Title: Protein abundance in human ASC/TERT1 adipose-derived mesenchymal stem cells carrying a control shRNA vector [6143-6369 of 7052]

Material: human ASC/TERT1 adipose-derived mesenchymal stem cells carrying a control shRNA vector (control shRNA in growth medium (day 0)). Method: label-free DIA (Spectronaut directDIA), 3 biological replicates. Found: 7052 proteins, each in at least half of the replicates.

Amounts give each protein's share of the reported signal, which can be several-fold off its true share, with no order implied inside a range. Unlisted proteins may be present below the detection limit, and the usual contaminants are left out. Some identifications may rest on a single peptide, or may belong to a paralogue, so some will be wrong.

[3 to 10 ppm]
ABL1; ADARB1; ADCY9; AFMID; AIFM2; AMPD3; ANKIB1; ANKRD16; ANKRD30B; ANKRD54; ARID4B; ARL5B; ATG4C; BRD1; CANT1; CAP2; CCDC186; CENPE; CIBAR1; CNNM3.
CRYAB; CYGB; CYP46A1; DEGS1; DENND3; EAPP; FABP4; FAM117A; FERMT1; FILIP1L; FKRP; FNIP1; GIGYF1; GOLM1; GPATCH11; HAUS3; HAUS5; HFE; HKDC1; HSF1.
INPP5A; IQGAP2; ITPR3; JOSD1; JUNB; KANSL3; KBTBD2; KCTD21; KIF5A; KIZ; KLHL9; KRT18; LEO1; LRP11; MAPK8; MEN1; MFAP2; MRGBP; MTRR; NBR1.
NDUFA11; NME4; NRM; ORC5; PABIR2; PARS2; PCDH18; PIGG; PLPP6; PNPLA2; POLR2E; PPL; PPOX; PRC1; PTP4A2; PTPRE; RAET1L/RAET1G/ULBP2; RB1; RHOQ; S1PR3.
SEPSECS; SETDB1; SFXN2; SLC26A10P; SLC33A1; SMARCD3; SNIP1; TAF6L; TCF7; TDRD3; TERF2; TGIF1/TGIF2; TIMM22; TMEM126B; TOP3B; TRAPPC5; TRAPPC6A; TRIM24; TRMT61B; TSPAN14.
TTC7A; TYW5; VEZT; WASF1; WDTC1; YIPF6; ZCCHC9; ZDHHC8; ZER1; ZYG11B.

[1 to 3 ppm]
ACSS3; AKAP1; ALOX15B; APLP2; APTX; ARHGEF28; ARID4A; ATF2; ATP7A; BAG1; BDP1; C4A; CAB39L; CAMKK1; CAVIN2; CCDC92; CDIPT; CDK13; CDK7; CEP250; CEPT1; CETN2; CETN3; CTDSP1; CTTNBP2; DAG1; EFEMP1; EHMT1; ERCC4; FAM89B.
FBXO45; FERRY3; FGF1; FPR1; FRMD4B; FSTL4; GAN; GCFC2; GUF1; HIVEP1; HIVEP2; HNMT; HSP90AA2P; IFFO1/IFFO2; IFT140; IL1RAP; INTS14; IREB2; ITPKC; JAGN1; KAT8; LGI3; LMTK2; LOXL3; LZTR1; MED21; MMADHC; MRPS24; MSANTD2; NDST1.
NKIRAS1; NKTR; NSD3; NVL; OASL; OGFRL1; PAAT; PDSS2; PEX1; PHF20L1; PIAS2; PIGU; PIP4P1; PLXNB1; POLG; POLR3E; PREX1; PROS1; PRXL2B; PTPRJ; RBM6; RCAN1; RCOR3; RFX5; RGS3; RHBDD2; RHBDD3; RXRB; S1PR2; SAP30.
SEMA5A; SLC41A1/SLC41A3/SLC41A2; SLC43A2; SLIT2; SOAT1; SPEN; SPRY4; STRADA; STYXL2; SYTL4; TCEA2; TDP1; TECPR1; TMEM231; TTC17; UBN1; UNC119; VEZF1; ZBED1; ZDHHC17; ZDHHC3; ZFAND3; ZFP36L2; ZFYVE9; ZHX1; ZMAT3; ZMYM3.